**FBXO38, F-box only protein 38 in Homo sapiens**

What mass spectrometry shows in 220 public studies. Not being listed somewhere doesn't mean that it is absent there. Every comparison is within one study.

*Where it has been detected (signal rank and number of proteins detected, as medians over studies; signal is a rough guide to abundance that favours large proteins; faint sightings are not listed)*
right atrial appendage	rank 50 of 3900 (1 study)
ovarian tumor	rank 610 of 6400 (1 study)
tumor pericytes	rank 1300 of 5600 (1 study)
T-REx-293 cells	rank 1800 of 8900 (1 study)
thyroid gland	rank 1200 of 4000 (1 study)
Flp-In 293 cells	rank 1900 of 7700 (1 study)
RC-K8 cells	rank 2000 of 7800 (1 study)
colorectal cancer organoids	rank 2000 of 6400 (1 study)
HFFF-TERT fibroblasts (Homo sapiens with Human betaherpesvirus 5)	rank 2200 of 6200 (1 study)
peripheral blood leukemia cells	rank 2200 of 5700 (2 studies, 2000 to 2400)
cervical squamous cell carcinoma cells	rank 2300 of 6300 (1 study)
D283 Med cells	rank 2900 of 9600 (1 study)
neutrophils	rank 2200 of 5000 (1 study)
MO3.13 cells	rank 1700 of 3100 (1 study)
melanoma cells	rank 3100 of 7400 (1 study)
head and neck squamous cell carcinoma tumor	rank 3500 of 9200 (1 study)
VCaP cells	rank 3000 of 7100 (1 study)
MDA-MB-468 cells	rank 3300 of 8200 (2 studies, 2800 to 3800)
LPS141 cells	rank 3000 of 6600 (1 study)
U937 cells	rank 3200 of 7300 (1 study)
kidney tubular epithelial cells	rank 3700 of 9200 (1 study)
NCI-H929 cells	rank 3600 of 8500 (1 study)
blood neutrophils	rank 2600 of 4600 (2 studies, 1800 to 3400)
T2 cells	rank 2700 of 4700 (1 study)
LS180 cells	rank 4100 of 11000 (1 study)
HFFF-TERT fibroblasts (Homo sapiens with human cytomegalovirus)	rank 3000 of 5800 (1 study)
Flp-In T-REx 293 cells	rank 3600 of 8300 (1 study)
HMC3 cells	rank 3600 of 8100 (2 studies, 3400 to 3800)
Panc 10.05 cells	rank 3000 of 5500 (1 study)
renal proximal tubular epithelial cells	rank 3600 of 7500 (1 study)
iPSC-derived neural cells	rank 3800 of 8300 (1 study)
renal proximal tubular epithelial cells (Homo sapiens with BK polyomavirus)	rank 3700 of 7500 (1 study)
liver	rank 3300 of 6100 (3 studies, 890 to 5400)
KBM-7 cells	rank 3700 of 7500 (1 study)
A375 cells	rank 3800 of 8000 (3 studies, 2600 to 4500)
HepAD38 cells	rank 2800 of 4400 (1 study)
medulloblastoma	rank 3900 of 8200 (1 study)
urothelial cells (Homo sapiens with BK polyomavirus)	rank 3800 of 7500 (1 study)
medulloblastoma tumor	rank 4000 of 8300 (1 study)
pancreatic islets	rank 3000 of 4700 (1 study)
TT cells	rank 3900 of 8100 (1 study)
KYSE-270 cells	rank 4000 of 8300 (1 study)
urothelial cells	rank 3800 of 7500 (1 study)
HFFF-TERT fibroblasts (Homo sapiens with Vaccinia virus)	rank 3700 of 6900 (2 studies, 3500 to 3900)
HFFF-TERT fibroblasts	rank 3700 of 6900 (2 studies, 3600 to 3800)
dentate gyrus	rank 3100 of 4900 (1 study)
fibroblasts (Homo sapiens with Human betaherpesvirus 5)	rank 3700 of 6900 (1 study)
OCI-Ly1 cells	rank 4100 of 7900 (1 study)
iPSC-derived cardiomyocytes	rank 4800 of 11000 (1 study)
Huh7 cells	rank 4300 of 8700 (4 studies, 1400 to 5900)
JJN-3 cells	rank 4200 of 8400 (1 study)
T-ALL cells	rank 4000 of 7500 (1 study)
iPSC-derived cardioids	rank 3100 of 4600 (1 study)
pancreatic neuroendocrine neoplasm	rank 3900 of 7000 (1 study)
CD34+ hematopoietic stem/progenitor cells	rank 3900 of 7000 (1 study)
THP-1 macrophages (Homo sapiens with Vaccinia virus)	rank 4000 of 7200 (1 study)
PANC-1 cells	rank 4400 of 8500 (2 studies, 3400 to 5300)
patient-derived tumoroids	rank 3900 of 6600 (1 study)
ARPE-19 cells	rank 4300 of 8300 (1 study)
THP-1 macrophages	rank 4000 of 7100 (1 study)
MDA-MB-231-LM2 cells	rank 3600 of 5600 (1 study)
organotypic epidermis	rank 3900 of 6700 (1 study)
iPSC-derived astrocytes (Homo sapiens with JC polyomavirus)	rank 4200 of 7600 (1 study)
LM2 cells	rank 4100 of 7400 (1 study)
embryoid bodies	rank 4700 of 9500 (1 study)
GAMG cells	rank 4000 of 7000 (2 studies, 3300 to 4800)
HT-1080 cells	rank 4500 of 8500 (2 studies, 4400 to 4600)
K029A cells	rank 3800 of 6300 (1 study)
fibroblasts (Homo sapiens with Murine respirovirus)	rank 4200 of 7300 (1 study)
AML cells	rank 3800 of 6000 (1 study)
A549 cells (Homo sapiens with Influenza A virus)	rank 4500 of 8600 (1 study)
1321N1 cells	rank 5100 of 11000 (1 study)
HepG2 cells	rank 4400 of 8200 (7 studies, 3200 to 5200)
valve interstitial cells	rank 4300 of 7600 (1 study)
DAOY cells	rank 4100 of 7000 (1 study)
CD4+ T cells	rank 4300 of 7700 (2 studies, 3300 to 5300)
fibroblasts (Homo sapiens with human cytomegalovirus)	rank 4000 of 6600 (1 study)
induced neurons	rank 4300 of 7600 (3 studies, 4000 to 5600)
SK-BR-3 cells	rank 3700 of 5600 (1 study)
Jurkat cells	rank 4300 of 7200 (8 studies, middle half 3700 to 4700)
PSN1 cells	rank 4800 of 8900 (1 study)
fibroblasts	rank 4300 of 7300 (3 studies, 4100 to 4400)
cultured cancer cells	rank 4600 of 8300 (1 study)
induced pluripotent stem cells	rank 4500 of 8000 (6 studies, 4000 to 5500)
SUM159PT cells	rank 4100 of 6400 (3 studies, 3800 to 4500)
MIA PaCa-2 cells	rank 4500 of 7800 (2 studies, 3500 to 5500)
foreskin fibroblasts	rank 4800 of 9000 (1 study)
T47D cells	rank 3900 of 5900 (3 studies, 2900 to 4200)
HUVEC	rank 4700 of 8500 (3 studies, 3900 to 5800)
HEK293 cells	rank 4600 of 7900 (8 studies, middle half 4500 to 5000)
hTERT RPE-1 cells	rank 4400 of 7100 (1 study)
HFF-1 cells	rank 4400 of 7200 (2 studies, 3400 to 5400)
AsPC-1 cells	rank 4300 of 6700 (1 study)
lymphoma cell lines	rank 5000 of 9100 (1 study)
skin tumor	rank 4200 of 6500 (1 study)
MAST109 cells	rank 4900 of 8700 (1 study)
SH-SY5Y cells	rank 5100 of 9400 (5 studies, 4600 to 6100)
HPAC cells	rank 4100 of 6100 (1 study)
HCT116 cells	rank 4700 of 8100 (8 studies, middle half 4100 to 5200)
SU.86.86 cells	rank 4700 of 7900 (1 study)
PC-3 cells	rank 4800 of 8300 (2 studies, 4300 to 5300)
pericytes	rank 4300 of 6500 (1 study)
MCF7 cells	rank 4800 of 8100 (4 studies, 4400 to 5400)
OVCAR-3 cells	rank 4900 of 8700 (2 studies, 4800 to 5000)
cardiac organoids	rank 4300 of 6600 (1 study)
A549 cells	rank 4400 of 6900 (5 studies, 1900 to 5600)
K562 cells	rank 4100 of 5800 (5 studies, 1500 to 5500)
cultured breast cell line	rank 4400 of 6900 (1 study)
iPSC-derived macrophages	rank 5100 of 9100 (1 study)
KCNR cells	rank 5000 of 8700 (1 study)
MDA-MB-231 cells	rank 4500 of 7000 (7 studies, 2800 to 6300)
LS174T cells	rank 4200 of 6000 (1 study)
mesenchymal stem cells	rank 4500 of 6900 (2 studies, 4000 to 5000)
Ewing sarcoma cells	rank 4600 of 7300 (1 study)
tumor	rank 4300 of 6200 (1 study)
A549 cells (Homo sapiens with Simian adenovirus Y25 with Severe acute respiratory syndrome coronavirus 2)	rank 4400 of 6400 (1 study)
iPSC-derived microglia	rank 4400 of 6500 (1 study)
HAP1 cells	rank 4600 of 7200 (7 studies, 2300 to 5500)
mesangial cells	rank 4500 of 6800 (1 study)
Calu-3 cells	rank 4700 of 7400 (2 studies, 4600 to 4900)
pericytes (Homo sapiens with Human immunodeficiency virus 1 with Severe acute respiratory syndrome coronavirus 2)	rank 4500 of 6500 (1 study)
SK-MEL-28 cells	rank 5800 of 11000 (1 study)
Mast97 cells	rank 5200 of 8700 (1 study)
pericytes (Homo sapiens with Severe acute respiratory syndrome coronavirus 2)	rank 4500 of 6500 (1 study)
LS1034 cells	rank 5000 of 7900 (1 study)
Calu-3 cells (Homo sapiens with Severe acute respiratory syndrome coronavirus 2)	rank 4900 of 7500 (2 studies, 4600 to 5100)
aortic endothelial cells	rank 5200 of 8600 (1 study)
HaCaT cells	rank 5300 of 9000 (2 studies, 5100 to 5600)
MCF10A cells	rank 4800 of 7300 (4 studies, 3500 to 5200)
MV4-11 cells	rank 5200 of 8400 (2 studies, 5000 to 5400)
NALM-6 cells	rank 5100 of 8100 (1 study)
1BR3-hTERT cells	rank 4900 of 7400 (1 study)
lentoid bodies	rank 5300 of 8700 (1 study)
embryonic stem cells	rank 5500 of 9300 (2 studies, 4800 to 6200)
iPSC-derived neurons	rank 5200 of 8200 (2 studies, 5000 to 5400)
LNCaP cells	rank 5100 of 7700 (2 studies, 4400 to 5700)
HEK293T cells	rank 5000 of 7500 (6 studies, 2200 to 6500)
BT-549 cells	rank 4900 of 7000 (1 study)
metastatic pancreatic ductal adenocarcinoma tumor	rank 4900 of 7000 (1 study)
SEM cells	rank 5300 of 8100 (1 study)
placenta barrier model	rank 5000 of 7200 (1 study)
glioblastoma cells	rank 5500 of 8700 (2 studies, 4600 to 6300)
SW480 cells	rank 5400 of 8500 (2 studies, 5400 to 5500)
SW1463 cells	rank 5500 of 8600 (1 study)
BT-20 cells	rank 5300 of 8100 (1 study)
lung endothelial cells	rank 5500 of 8500 (1 study)
blood outgrowth endothelial cells	rank 5400 of 8300 (1 study)
NCI-H660 cells	rank 5800 of 9500 (1 study)
Merkel cell carcinoma xenograft tumor (Homo sapiens with Mus musculus)	rank 6200 of 11000 (1 study)
293T cells (Homo sapiens with Severe acute respiratory syndrome coronavirus 2)	rank 5200 of 7600 (1 study)
293T cells	rank 5200 of 7600 (1 study)
Huh7 cells (Homo sapiens with Severe acute respiratory syndrome coronavirus 2)	rank 5200 of 7600 (1 study)
BE(2)-C cells	rank 5200 of 7400 (1 study)
colorectal tumor	rank 5400 of 8000 (2 studies, 3900 to 7000)
HMy2.C1R cells	rank 5300 of 7700 (1 study)
HT-29 cells	rank 5900 of 9400 (2 studies, 5600 to 6300)
U2OS cells	rank 6000 of 9300 (2 studies, 5900 to 6000)
kidney endothelial cells	rank 5700 of 8500 (1 study)
brain endothelial cells	rank 5800 of 8500 (1 study)
cardiac endothelial cells	rank 5900 of 8400 (1 study)
prostate cancer cells	rank 6400 of 9600 (1 study)

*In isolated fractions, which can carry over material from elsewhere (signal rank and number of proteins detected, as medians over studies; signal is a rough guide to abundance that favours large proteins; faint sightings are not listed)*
fibroblasts, nucleus (Homo sapiens with Murine respirovirus)	rank 1600 of 6600 (1 study)
fibroblasts, nucleus	rank 1600 of 6600 (1 study)

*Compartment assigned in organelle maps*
nucleus	NCI-H1568 cells, NCI-H1975 cells, NCI-H2009 cells, NCI-H727 cells, HEK293 cells
nucleosol	HCC827 cells, MCF7 cells, NCI-H322 cells

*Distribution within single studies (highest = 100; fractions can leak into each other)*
pleura cancer cell lines 100, urinary tract cancer cells 85, central nervous system cancer cell lines 79, upper aerodigestive tract cancer cell lines 76, down to biliary tract cancer cell lines 48
T47D cells 100, SUM149PT cells 77, MDA-MB-157 cells 72, MCF7 cells 62, down to HCC38 cells 40
SUM185PE cells 100, MDA-MB-453 cells 75, HCC1599 cells 72, MDA-MB-231 cells 68, down to HCC2157 cells 39
COG-LL-394h cells 100, REH cells 85, MN-60 cells 84, COG-LL-402h cells 83, down to RPMI-8402 cells 30
TT cells 100, KYSE-270 cells 78, SU.86.86 cells 56, COR-L24 cells 19
Panc 10.05 cells 100, HPAC cells 49, AsPC-1 cells 49, SW1990 cells 24, down to PANC-1 cells 16
fractions of neural stem cells: nucleus 100, whole 21, cytosol 11

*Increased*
WEHI-092 (10 µM, 6 h) vs DMSO [human DLD-1 colorectal cancer cells]: 2.3x (n=5)
WEHI-092 (6 h) vs DMSO [human DLD-1 colorectal adenocarcinoma cells]: 2.3x (n=5)
MLN4924 (2 µM, 6 h) vs DMSO [human HEK293T cells]: 1.8x (n=3)
MLN4924 (2 µM, 24 h) vs DMSO [human HEK293T cells]: 3x (n=3)
chronic heat stress 39 °C for 1 day vs 37 °C, wild type [human HEK293T cells]: 2.1x (n=3)
chronic heat stress 39 °C for 4 days vs 37 °C, wild type [human HEK293T cells]: 2.1x (n=3)
chronic heat stress 39 °C for 4 days vs 37 °C, Hsp90α knockout [human HEK293T cells]: 1.7x (n=3)
MG132 vs DMSO in complete medium [human HEK293T cells]: 2.3x (n=4)
MLN4924 vs DMSO in complete medium [human HEK293T cells]: 2.7x (n=4)
MG132 vs DMSO in cysteine-free medium [human HEK293T cells]: 1.8x (n=4)
MLN4924 vs DMSO in cysteine-free medium [human HEK293T cells]: 2.4x (n=4)
HNF4A DNA-binding domain deletion vs wild type, at day 9 [hepatic progenitor cells (day 9 of differentiation) derived from human embryonic stem cells]: 1.7x (n=4)
CD44 siRNA knockdown vs control [human Hs578T breast cancer cells]: 1.3x (n=3)
day 7 of neuronal induction vs undifferentiated iPSCs [human iPSC-derived cells carrying doxycycline-inducible NGN2, cultured feeder-free]: 1.6x (n=3)
day 7 of differentiation vs day 0 iPSCs [human Ff-I01 iPSCs differentiated into hepatocyte-like cells in 2D culture]: 1.7x (n=3)
day 9 of differentiation vs day 0 iPSCs [human Ff-I01 iPSCs differentiated into hepatocyte-like cells in 2D culture]: 1.7x (n=3)
day 11 of differentiation vs day 0 iPSCs [human Ff-I01 iPSCs differentiated into hepatocyte-like cells in 2D culture]: 1.5x (n=3)
chronic BRAF-inhibitor resistant vs parental, both DMSO-treated [human K029A melanoma cells]: 1.5x (n=3)
tamoxifen-resistant (TAMR) cells with 4-hydroxytamoxifen vs parental cells in normal medium [human MCF7 breast cancer cells]: 1.8x (n=3)
vvDD-IL2 vaccinia virus infection vs mock [human PANC-1 pancreatic carcinoma cells]: 1.3x (n=4)
2% DMSO vs N2B27 medium without DMSO [human naive pluripotent stem cells differentiated in 2D culture toward trophectoderm]: 1.6x
prostratin vs untreated [human U1 promonocytic cells latently infected with HIV-1]: 1.4x (n=3)
TBXT-inhibiting DARPin D4 vs control DARPin E3_5, both with non-targeting sgRNA [human UM-Chor1 chordoma cells expressing Cas9]: 2.2x (n=3)
TBXT-inhibiting DARPin D4 vs control DARPin E3_5, both with IGFBP3 knockout [human UM-Chor1 chordoma cells expressing Cas9]: 1.6x (n=3)

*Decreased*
22Rv1 prostate cancer cells vs benign RWPE-1 cells, both in MEM [human 22Rv1 prostate cancer cells vs human RWPE-1 benign prostate epithelial cells]: 2.6x (n=3)
DZNep vs vehicle, SARS-CoV-2 infected [human A549-ACE2 cells]: quantified only in SARS-CoV-2 vehicle (n=4)
EBV infection (4 days) vs uninfected [primary B cells isolated from human peripheral blood and cultured]: 1.5x (n=3)
EBV infection (7 days) vs uninfected [primary B cells isolated from human peripheral blood and cultured]: 1.7x (n=3)
EBV infection (14 days) vs uninfected [primary B cells isolated from human peripheral blood and cultured]: 1.7x (n=3)
EBV infection (28 days) vs uninfected [primary B cells isolated from human peripheral blood and cultured]: 1.8x (n=3)
invasive carcinoma vs FOXJ1-negative epithelium [laser-microdissected epithelial cells from human fallopian tube lesions and high-grade serous carcinoma]: 1.7x (n=6)
hypoxia (1% O2, 1 week) vs normoxia (21% O2) [human HEK293 wild-type cells]: 1.8x (n=3)
Torin2 (24 h) vs DMSO [human HMC3 microglial cells]: 1.5x (n=3)
DMAG-17 (3 days) vs untreated [proliferative early-passage human IMR90 lung fibroblasts]: 3.5x (n=3)
iPSC 201B7 vs parental dermal fibroblasts [human induced pluripotent stem cells 201B7 vs human dermal fibroblasts HDF1388 in culture]: 1.5x (n=3)
EZH2 inhibitor vs DMSO [human SU-DHL-6 diffuse large B cell lymphoma cells]: 3.3x (n=4)
SW620 vs SW480 cells [human SW620 colorectal adenocarcinoma cells vs human SW480 colorectal adenocarcinoma cells]: 1.6x (n=3)
reconditioning with whole blood vs decellularized [tissue-engineered human veins]: 1.4x (n=15)

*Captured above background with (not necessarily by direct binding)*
FlagBirA*-FBXO38 BioID vs FlagBirA* alone [streptavidin BioID pull-downs from human Flp-In T-REx 293 cells]: 1400x (n=2)
GFP-USP7 pull-down vs GFP alone [anti-GFP pull-downs from human K562 cells]: quantified only in GFP-USP7 (n=3)
GFP-PRICKLE1 pull-down vs GFP alone [anti-GFP pull-downs from human MDA-MB-231 breast cancer cells stably expressing GFP or GFP-PRICKLE1]: quantified only in GFP-PRICKLE1 (n=2)

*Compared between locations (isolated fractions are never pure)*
nucleus vs cytosol, resting cells [Homo sapiens CD4+ T cells]: 3.1x higher (n=3)
MoVes vs small EVs [extracellular vesicles from human MDA-MB-231 breast cancer cells]: 2.7x higher (n=3)
nucleus vs whole cell input [human neural stem cells]: 4.9x higher (n=4)
nucleus vs cytosol [human neural stem cells]: 9x higher (n=4)

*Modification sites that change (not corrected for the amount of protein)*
S623 phosphorylation (Q6PIJ6): 30 min anti-IgM stimulation vs unstimulated, both with DMSO solvent [human BL-2 Burkitt lymphoma cells]: 3.5x higher (n=2)
S623 phosphorylation (Q6PIJ6): MRTX1257 (24 h) vs DMSO [human NCI-H358 lung cancer cells]: 2.6x lower (n=4)
S623 phosphorylation (Q6PIJ6): MRTX1257 (24 h) vs DMSO [human MIA PaCa-2 pancreatic cancer cells]: 1.6x lower (n=4)
S623 phosphorylation (Q6PIJ6): vvDD-IL2 vaccinia virus infection vs mock [human PANC-1 pancreatic carcinoma cells]: 2.7x higher (n=4)
S623 phosphorylation (Q6PIJ6): MRTX1257 (24 h) vs DMSO [human SW837 colorectal cancer cells]: 1.5x lower (n=4)
S724 phosphorylation (Q6PIJ6): LB-100 (4 µM, 12 h) vs untreated [human SW-480 colorectal adenocarcinoma cells]: 1.8x lower (n=4)
S736 phosphorylation (Q6PIJ6): cisplatin for 24 h vs untreated, V5-CT45 cells [human OVCAR5 ovarian cancer cells]: 2.4x higher (n=4)
S736 phosphorylation (Q6PIJ6): DYRK1A(WT)-SFB overexpression vs parental [human RPE-1 retinal pigment epithelial cells]: 2x higher (n=4)
S736 phosphorylation (Q6PIJ6): kinase-dead DYRK1A(K188R)-SFB vs wild-type DYRK1A-SFB overexpression [human RPE-1 retinal pigment epithelial cells]: 3.5x lower (n=4)
S740 phosphorylation (Q6PIJ6): 30 min anti-IgM stimulation vs unstimulated, both with DMSO solvent [human BL-2 Burkitt lymphoma cells]: 1.9x higher (n=2)
S740 phosphorylation (Q6PIJ6): 10% serum (10 min) vs untreated [human cardiac myocytes (HCM) in culture]: 2.6x higher (n=4)
S740 phosphorylation (Q6PIJ6): monkeypox virus infection (24 h) vs mock [human foreskin fibroblast HFF-1 cells]: 2.2x higher (n=5)
S740 phosphorylation (Q6PIJ6): DYRK1A(WT)-SFB overexpression vs parental [human RPE-1 retinal pigment epithelial cells]: 2x higher (n=4)
S740 phosphorylation (Q6PIJ6): kinase-dead DYRK1A(K188R)-SFB vs wild-type DYRK1A-SFB overexpression [human RPE-1 retinal pigment epithelial cells]: 2.2x lower (n=4)
S740 phosphorylation (Q6PIJ6): LB-100 (4 µM, 12 h) vs untreated [human SW-480 colorectal adenocarcinoma cells]: 1.6x lower (n=4)
S876 phosphorylation (Q6PIJ6): 10% serum (10 min) vs untreated [human cardiac myocytes (HCM) in culture]: 16x higher (n=4)
S876 phosphorylation (Q6PIJ6): 10% serum (10 min) vs untreated [human HaCaT cells]: 5.5x higher (n=4)
T742 phosphorylation (Q6PIJ6): MRTX1257 (72 h) vs DMSO [human SW837 colorectal cancer cells]: 1.7x higher (n=4)